**Oryza sativa UMPS1 (Uridine 5'-monophosphate synthase) [Q9LDN2]**

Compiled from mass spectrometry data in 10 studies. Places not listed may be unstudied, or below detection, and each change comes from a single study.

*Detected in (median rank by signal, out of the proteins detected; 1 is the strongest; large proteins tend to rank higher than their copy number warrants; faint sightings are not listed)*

anther	no. 540 of 1700 (1 study)
cultured cells	no. 590 of 1900 (1 study)
seedling	no. 1100 of 4200 (1 study)
shoot	no. 1200 of 4300 (1 study)
shoot (Oryza sativa with Rhizoctonia solani)	no. 1200 of 4300 (1 study)
leaf	no. 1800 of 6800 (6 studies, 890 to 3300)
seed	no. 1900 of 6000 (1 study)
leaf (Oryza sativa with Magnaporthe oryzae)	no. 1300 of 2300 (1 study)